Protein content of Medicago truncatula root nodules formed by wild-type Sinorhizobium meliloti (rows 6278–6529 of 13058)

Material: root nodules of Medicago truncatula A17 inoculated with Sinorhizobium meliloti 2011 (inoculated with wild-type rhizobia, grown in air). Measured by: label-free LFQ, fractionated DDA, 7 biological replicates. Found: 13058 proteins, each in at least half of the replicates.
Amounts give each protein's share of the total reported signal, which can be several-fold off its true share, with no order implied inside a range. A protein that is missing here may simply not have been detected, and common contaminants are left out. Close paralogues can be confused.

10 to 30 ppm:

| gene or accession | protein | matched species |
| --- | --- | --- |
| 11407399 | Glutathione S-transferase | Medicago truncatula |
| 11407912 | Molybdopterin synthase catalytic subunit | Medicago truncatula |
| 11408427 | LRR receptor-like kinase family protein | Medicago truncatula |
| 11408682 | Phospholipid-transporting ATPase | Medicago truncatula |
| 11409983 | Plastocyanin-like domain protein | Medicago truncatula |
| 11410133 | Putative XAP5 protein | Medicago truncatula |
| 11410196 | 30S ribosomal protein S1 | Medicago truncatula |
| 11410236 | Putative BSD domain-containing protein | Medicago truncatula |
| 11410295 | 50S ribosomal protein L7/L12 | Medicago truncatula |
| 11410833 | LRR and NB-ARC domain disease resistance protein | Medicago truncatula |
| 11411106 | ERD (Early-responsive to dehydration stress) family protein | Medicago truncatula |
| 11413394 | Epidermis-specific secreted EP1-like glycoprotein | Medicago truncatula |
| 11413709 | Pigment defective 320 protein, putative | Medicago truncatula |
| 11413770 | UPF0496 plant-like protein | Medicago truncatula |
| 11413910 | Breast carcinoma amplified sequence 3 protein | Medicago truncatula |
| 11414057 | Complex 1 LYR-like protein | Medicago truncatula |
| 11414140 | C3HC4-type RING finger protein | Medicago truncatula |
| 11414978 | Methyltransferase | Medicago truncatula |
| 11415837 | Phosphoinositide phospholipase C | Medicago truncatula |
| 11416523 | Putative amino acid transporter, transmembrane domain-containing protein | Medicago truncatula |
| 11416663 | Putative transcription factor WD40-like family | Medicago truncatula |
| 11416750 | ATP-binding ABC transporter | Medicago truncatula |
| 11417653 | SURF1-like protein | Medicago truncatula |
| 11417780 | Putative transcription factor WD40-like family | Medicago truncatula |
| 11418420 | Alpha/beta fold hydrolase | Medicago truncatula |
| 11418824 | Ribosome assembly factor mrt4 | Medicago truncatula |
| 11420043 | Phosducin-like protein | Medicago truncatula |
| 11420686 | Gamma-tubulin complex component | Medicago truncatula |
| 11420721 | Peptide N-acetyl-beta-D-glucosaminyl asparaginase amidase A | Medicago truncatula |
| 11420887 | Prolyl-tRNA synthetase family protein | Medicago truncatula |
| 11420995 | Molecular chaperone Hsp40/DnaJ family protein | Medicago truncatula |
| 11423547 | Octicosapeptide/phox/Bem1p family protein | Medicago truncatula |
| 11424225 | Cytochrome P450 family protein | Medicago truncatula |
| 11424811 | LRR receptor-like kinase family protein | Medicago truncatula |
| 11425381 | Protein transporter, putative | Medicago truncatula |
| 11426203 | Plant/MXC17-8 protein | Medicago truncatula |
| 11426409 | Lipoxygenase | Medicago truncatula |
| 11426743 | Glycosyltransferase | Medicago truncatula |
| 11426961 | Dom3z-like protein | Medicago truncatula |
| 11427341 | DDB1-and CUL4-associated factor-like protein | Medicago truncatula |
| 11429034 | Glycosyltransferase | Medicago truncatula |
| 11429604 | HASTY-like protein | Medicago truncatula |
| 11429667 | Putative P-loop containing nucleoside triphosphate hydrolase | Medicago truncatula |
| 11431112 | Putative reduced growth phenotype protein | Medicago truncatula |
| 11432258 | Histone H2A | Medicago truncatula |
| 11432316 | Putative WEB family protein | Medicago truncatula |
| 11432831 | Exocyst subunit Exo70 family protein | Medicago truncatula |
| 11432917 | Homeobox leucine zipper protein | Medicago truncatula |
| 11433144 | Sucrose synthase | Medicago truncatula |
| 11433192 | Uncharacterized protein | Medicago truncatula |
| 11433559 | DUF810 family protein | Medicago truncatula |
| 11433574 | Plant/F18G18-200 protein | Medicago truncatula |
| 11433819 | Sulfotransferase | Medicago truncatula |
| 11434957 | Putative SNARE associated golgi family protein | Medicago truncatula |
| 11437014 | DNA polymerase delta small subunit | Medicago truncatula |
| 11437173 | Plant/T32G24-2 protein | Medicago truncatula |
| 11437910 | Putative transcription regulator SWI/SNF-BAF60b family | Medicago truncatula |
| 11439917 | Prolyl 4-hydroxylase alpha-like protein | Medicago truncatula |
| 11440261 | MAPK kinase substrate protein | Medicago truncatula |
| 11441100 | Nonsense-mediated mRNA decay protein | Medicago truncatula |
| 11441252 | Acyl-CoA thioesterase | Medicago truncatula |
| 11441271 | Homeobox domain protein | Medicago truncatula |
| 11441392 | Putative methionine adenosyltransferase | Medicago truncatula |
| 11441408 | CXE carboxylesterase | Medicago truncatula |
| 11441439 | Alkaline phytoceramidase | Medicago truncatula |
| 11442238 | Mechanosensitive ion channel protein | Medicago truncatula |
| 11442702 | Nucleolar protein,Nop52 protein | Medicago truncatula |
| 11443809 | Cellulose synthase | Medicago truncatula |
| 11443823 | Uncharacterized protein | Medicago truncatula |
| 11444387 | Phospholipid-transporting ATPase | Medicago truncatula |
| 25480606 | Metal-dependent phosphohydrolase | Medicago truncatula |
| 25481870 | C2H2-type zinc finger protein | Medicago truncatula |
| 25481953 | Glycoprotein family protein | Medicago truncatula |
| 25482010 | CXXC motif protein | Medicago truncatula |
| 25482660 | Gibberellin 2-beta-dioxygenase | Medicago truncatula |
| 25483544 | Putative transcription factor WD40-like family | Medicago truncatula |
| 25483722 | Late embryogenesis abundant hydroxyproline-rich glycoprotein | Medicago truncatula |
| 25484392 | Cellulose synthase-like protein D3 | Medicago truncatula |
| 25484795 | Receptor-like kinase in in flowers protein | Medicago truncatula |
| 25484963 | Caffeic acid O-methyltransferase | Medicago truncatula |
| 25485293 | Transmembrane protein, putative | Medicago truncatula |
| 25485384 | Elongator complex protein 3 | Medicago truncatula |
| 25485434 | Putative bilirubin oxidase | Medicago truncatula |
| 25485902 | Nitric oxide synthase interacting protein | Medicago truncatula |
| 25486004 | Putative transcription factor WD40-like family | Medicago truncatula |
| 25486103 | Extracellular dermal glycoprotein | Medicago truncatula |
| 25486205 | IGR motif protein | Medicago truncatula |
| 25486582 | Red-like protein amino-terminal region protein | Medicago truncatula |
| 25486760 | 3-ketoacyl-CoA synthase | Medicago truncatula |
| 25487016 | Topoisomerase II-associated protein PAT1 | Medicago truncatula |
| 25487351 | Thioredoxin | Medicago truncatula |
| 25487401 | Malectin/receptor-like kinase family protein | Medicago truncatula |
| 25488056 | Uncharacterized protein | Medicago truncatula |
| 25488300 | Cytochrome P450 family protein | Medicago truncatula |
| 25489175 | ATP-dependent DNA helicase | Medicago truncatula |
| 25489516 | Transmembrane protein, putative | Medicago truncatula |
| 25489647 | Choline-phosphate cytidylyltransferase | Medicago truncatula |
| 25489857 | DNA polymerase | Medicago truncatula |
| 25489904 | Putative target SNARE coiled-coil domain-containing protein | Medicago truncatula |
| 25490105 | Putative signal recognition particle, SRP14 subunit, signal recognition particle, SRP9/SRP14 subunit | Medicago truncatula |
| 25490244 | WAT1-related protein | Medicago truncatula |
| 25490297 | GDP-fucose O-fucosyltransferase-like protein | Medicago truncatula |
| 25490387 | DnaJ heat shock amino-terminal domain protein | Medicago truncatula |
| 25491723 | Peroxidase | Medicago truncatula |
| 25493186 | Mediator of RNA polymerase II transcription subunit 16 | Medicago truncatula |
| 25493191 | Double-stranded RNA-binding motif protein | Medicago truncatula |
| 25493383 | Putative S-adenosyl-L-methionine-dependent methyltransferase | Medicago truncatula |
| 25493573 | Receptor-like kinase plant | Medicago truncatula |
| 25493794 | Aminoacyl-tRNA synthetase | Medicago truncatula |
| 25494126 | Carboxypeptidase | Medicago truncatula |
| 25494427 | PfkB family carbohydrate kinase | Medicago truncatula |
| 25494911 | E3 ubiquitin protein ligase | Medicago truncatula |
| 25496749 | EF hand calcium-binding family protein | Medicago truncatula |
| 25496909 | Regulator of Vps4 activity in the MVB pathway protein | Medicago truncatula |
| 25497679 | Pmr5/Cas1p GDSL/SGNH-like acyl-esterase family protein | Medicago truncatula |
| 25497722 | Putative transcription factor Hap3/NF-YB family | Medicago truncatula |
| 25497891 | GDSL-like lipase/acylhydrolase | Medicago truncatula |
| 25498625 | Plant/K8E10-2 protein | Medicago truncatula |
| 25498985 | Adenylyl-sulfate kinase | Medicago truncatula |
| 25499192 | Histone acetyltransferase GCN5 | Medicago truncatula |
| 25499261 | Pre-mRNA-splicing factor SLU7-like protein | Medicago truncatula |
| 25499715 | Heat shock protein-binding protein | Medicago truncatula |
| 25500333 | Putative sterile alpha motif/pointed domain-containing protein | Medicago truncatula |
| 25501237 | Plasma-membrane choline transporter family protein | Medicago truncatula |
| 25501762 | Calmodulin-binding protein | Medicago truncatula |
| 25501880 | DNA helicase | Medicago truncatula |
| 25502174 | Alpha/beta hydrolase family protein | Medicago truncatula |
| 25502196 | UDP-glucose 4-epimerase | Medicago truncatula |
| A0A072TT08 | Cyclin-dependent kinase | Medicago truncatula |
| A0A072U385 | Putative TLDc domain, EF-hand domain pair protein | Medicago truncatula |
| A0A072U4P6 | Methionyl-tRNA formyltransferase | Medicago truncatula |
| A0A072U4X7 | DUF538 family protein | Medicago truncatula |
| A0A072U914 | Galactose-1-phosphate uridylyltransferase | Medicago truncatula |
| A0A072UCT9 | Ubiquitin ligase cop1, putative | Medicago truncatula |
| A0A072UEK1 | E3 ubiquitin-protein ligase listerin-like protein | Medicago truncatula |
| A0A072UES1 | Flavonol synthase/flavanone 3-hydroxylase | Medicago truncatula |
| A0A072UG99 | CASC3/barentsz eIF4AIII-binding protein | Medicago truncatula |
| A0A072UIZ9 | ABC transporter-like family-protein | Medicago truncatula |
| A0A072UP83 | Caffeoyl-CoA 3-O-methyltransferase | Medicago truncatula |
| A0A072UQ21 | Putative ubiquitinyl hydrolase 1 transcription factor C2H2 family | Medicago truncatula |
| A0A072UQH9 | Histone deacetylase superfamily protein | Medicago truncatula |
| A0A072URQ7 | Transmembrane amino acid transporter family protein | Medicago truncatula |
| A0A072UT14 | Plant/F27B13-30 protein | Medicago truncatula |
| A0A072V0P9 | GPI transamidase subunit PIG-U | Medicago truncatula |
| A0A072VD65 | Malic enzyme | Medicago truncatula |
| A0A072VF33 | Polyadenylate-binding protein RBP47C | Medicago truncatula |
| A0A072VG45 | Glucan endo-1,3-beta-glucosidase-like protein | Medicago truncatula |
| A0A072VLI9 | Histone-lysine N-methyltransferase SUVR2-like protein | Medicago truncatula |
| A0A072VM98 | Putative phosphoinositide 5-phosphatase transcription factor WD40-like family | Medicago truncatula |
| A0A072VNV9 | Putative transcription factor WD40-like family | Medicago truncatula |
| A0A072VSS4 | Elongator complex protein 1 | Medicago truncatula |
| A0A072VX24 | Non-lysosomal glucosylceramidase | Medicago truncatula |
| aapM | putative general L-amino acid transport permease ABC transporter | Sinorhizobium meliloti |
| aatB | Aspartate aminotransferase B | Sinorhizobium meliloti |
| acpS | putative holo-acyl-carrier protein synthase | Sinorhizobium meliloti |
| araE | 2-oxoglutarate semialdehyde dehydrogenase | Sinorhizobium meliloti |
| araF | Dihydroxy-acid dehydratase | Sinorhizobium meliloti |
| B2MVQ1 | Putative small GTPase superfamily, P-loop containing nucleoside triphosphate hydrolase | Medicago truncatula |
| citE | putative citrate lyase beta chain (citrase) (citryl-CoA lyase subunit) | Sinorhizobium meliloti |
| coaD | putative phosphopantetheine adenylyltransferase | Sinorhizobium meliloti |
| cysN | Putative sulfate adenylate transferase cysteine biosynthesis protein | Sinorhizobium meliloti |
| ddhB | Putative CDP-glucose 4,6-dehydratase | Sinorhizobium meliloti |
| djlA | DnaJ-like protein | Sinorhizobium meliloti |
| folB | putative dihydroneopterin aldolase dhna lyase folate biosynthesis protein | Sinorhizobium meliloti |
| G7IBQ6 | Polygalacturonase/glycoside hydrolase family protein | Medicago truncatula |
| G7IEH8 | Heparan-alpha-glucosaminide N-acetyltransferase-like protein | Medicago truncatula |
| G7II88 | Phox (PX) domain protein | Medicago truncatula |
| G7IIZ7 | NLI interacting factor-like phosphatase | Medicago truncatula |
| G7ILE5 | NADPH-dependent quinone oxidoreductase | Medicago truncatula |
| G7IQ31 | Phosphoglycolate phosphatase | Medicago truncatula |
| G7IS75 | Methylmalonate-semialdehyde dehydrogenase | Medicago truncatula |
| G7ISL1 | DnaJ heat shock amino-terminal domain protein | Medicago truncatula |
| G7ISQ0 | Histidine phosphatase family (Branch 1) protein | Medicago truncatula |
| G7IU50 | V-type proton ATPase subunit a | Medicago truncatula |
| G7IXL2 | AT hook motif protein | Medicago truncatula |
| G7J061 | Methyltransferase domain protein | Medicago truncatula |
| G7JBH8 | Zinc finger C-x8-C-x5-C-x3-H type protein, putative | Medicago truncatula |
| G7JC21 | FAD/NAD(P)-binding oxidoreductase family protein | Medicago truncatula |
| G7JGL7 | S-acyltransferase | Medicago truncatula |
| G7JHH4 | Beta-glucosidase | Medicago truncatula |
| G7JNP6 | HAD-family hydrolase IIA | Medicago truncatula |
| G7JPJ2 | Protein arginine methyltransferase NDUFAF7 | Medicago truncatula |
| G7JSS1 | Import inner membrane translocase subunit TIM22 | Medicago truncatula |
| G7K336 | GTPase-activator protein for Rho-like GTPase family protein | Medicago truncatula |
| G7K541 | Putative chromatin regulator PHD family | Medicago truncatula |
| G7K6G9 | Putative P-loop containing nucleoside triphosphate hydrolase | Medicago truncatula |
| G7KCU3 | Uncharacterized protein | Medicago truncatula |
| G7KSM2 | DNA helicase INO80-like protein | Medicago truncatula |
| G7KSM9 | Glycoprotein family protein | Medicago truncatula |
| G7L419 | Indole-3-acetic acid-amido synthetase | Medicago truncatula |
| G7L6P1 | Proline iminopeptidase-like protein | Medicago truncatula |
| G7LC99 | BolA family transcriptional regulator | Medicago truncatula |
| G7LI73 | Nucleolar GTP-binding protein 1 | Medicago truncatula |
| glgB1 | putative 1,4-alpha-glucan branching enzyme (glycogen branching enzyme) protein | Sinorhizobium meliloti |
| hmp | Flavohemoprotein | Sinorhizobium meliloti |
| hutC | Putative histidine utilization repressor transcription regulator | Sinorhizobium meliloti |
| ID:35917517 | decarboxylase (lysine,ornithine,arginine) | Sinorhizobium meliloti |
| ID:35917560 | Hypothetical protein | Sinorhizobium meliloti |
| ID:35918800 | Putative protease,transmembrane protein | Sinorhizobium meliloti |
| ID:35918888 | Cation transport P-type ATPase | Sinorhizobium meliloti |
| ID:35934451 | Pyrroline-5-carboxylate reductase | Sinorhizobium meliloti |
| ID:35936871 | hypothetical protein | Sinorhizobium meliloti |
| ID:35965256 | Putative septum formation Maf-like protein | Sinorhizobium meliloti |
| ID:35965298 | ATP-dependent nuclease / helicase | Sinorhizobium meliloti |
| ID:35965300 | Hypothetical protein | Sinorhizobium meliloti |
| ID:35965404 | Transcription regulator | Sinorhizobium meliloti |
| ID:35965664 | hypothetical protein | Sinorhizobium meliloti |
| ID:35965666 | putative aspartate/tyrosine/aromatic aminotransferase | Sinorhizobium meliloti |
| ID:35965772 | Putative SAM dependent methyltransferase | Sinorhizobium meliloti |
| ID:35965917 | Hypothetical protein | Sinorhizobium meliloti |
| ID:35966418 | Putative RNA methyltransferase | Sinorhizobium meliloti |
| ID:35966426 | hypothetical protein | Sinorhizobium meliloti |
| ID:35967307 | hypothetical protein | Sinorhizobium meliloti |
| ID:35967378 | hypothetical protein | Sinorhizobium meliloti |
| ID:35967657 | Putative carbohydrate kinase | Sinorhizobium meliloti |
| ID:35967813 | putative transmembrane protein | Sinorhizobium meliloti |
| ID:35968298 | hypothetical protein | Sinorhizobium meliloti |
| ID:35968786 | NADP-dependent alcohol dehydrogenase | Sinorhizobium meliloti |
| ID:35968936 | putative transmembrane protein | Sinorhizobium meliloti |
| ID:35968982 | Putative oxidoreductase | Sinorhizobium meliloti |
| ID:35969158 | Putative methionine ABC transporter,periplasmic solute-binding component | Sinorhizobium meliloti |
| ID:35973374 | Putative amino-acid transport system permease ABC transporter | Sinorhizobium meliloti |
| ilvE2 | Putative aminotransferase | Sinorhizobium meliloti |
| lldD | Putative L-lactate dehydrogenase (cytochrome) protein | Sinorhizobium meliloti |
| lpdA3 | putative dihydrolipoamide dehydrogenase (E3 component of branched-chain alpha-keto acid dehydrogenase complex) protein | Sinorhizobium meliloti |
| mtlK | putative mannitol 2-dehydrogenase | Sinorhizobium meliloti |
| MTR_0274s0020 | Putative dTMP kinase | Medicago truncatula |
| MTR_1g022235 | Flavodoxin family protein | Medicago truncatula |
| MTR_1g029790 | Armadillo/beta-catenin-like repeat protein | Medicago truncatula |
| MTR_1g112780 | FAD/NAD(P)-binding oxidoreductase family protein | Medicago truncatula |
| MTR_2g101090 | Drug resistance transporter-like ABC domain protein | Medicago truncatula |
| MTR_3g084850 | Phytoene dehydrogenase/chromoplastic protein | Medicago truncatula |
| MTR_3g108600 | Glucan endo-1,3-beta-glucosidase-like protein | Medicago truncatula |
| MTR_4g031235 | Indigoidine synthase A-like protein | Medicago truncatula |
| MTR_4g053180 | Nodule Cysteine-Rich (NCR) secreted peptide | Medicago truncatula |
| MTR_4g061700 | DNA-directed RNA polymerase subunit | Medicago truncatula |
| MTR_4g094900 | 2OG-Fe(II) oxygenase family oxidoreductase | Medicago truncatula |
| MTR_4g116370 | Putative ubiquitin | Medicago truncatula |
| MTR_5g028010 | MIP18 family plant protein | Medicago truncatula |
| MTR_5g076435 | Nodule Cysteine-Rich (NCR) secreted peptide | Medicago truncatula |
| MTR_6g005030 | 30S ribosomal S17-like protein | Medicago truncatula |
| MTR_7g016100 | Hyoscyamine 6-dioxygenase-like protein, putative | Medicago truncatula |
| MTR_7g019180 | Protein FLX-like 2 | Medicago truncatula |
| MTR_7g063420 | Nodule Cysteine-Rich (NCR) secreted peptide | Medicago truncatula |
| MTR_7g067540 | Double-stranded RNA-binding motif protein | Medicago truncatula |
| MTR_7g081190 | MADF; Homeodomain-like | Medicago truncatula |
| MTR_8g012690 | Defensin-like protein | Medicago truncatula |
| MTR_8g023510 | Lectin 1 | Medicago truncatula |
| MTR_8g102770 | Protein phosphatase 1 regulatory subunit 7 | Medicago truncatula |
| MTR_8g105355 | PPR domain protein | Medicago truncatula |
| pyrC | putative dihydroorotase | Sinorhizobium meliloti |
| recN | putative DNA repair protein | Sinorhizobium meliloti |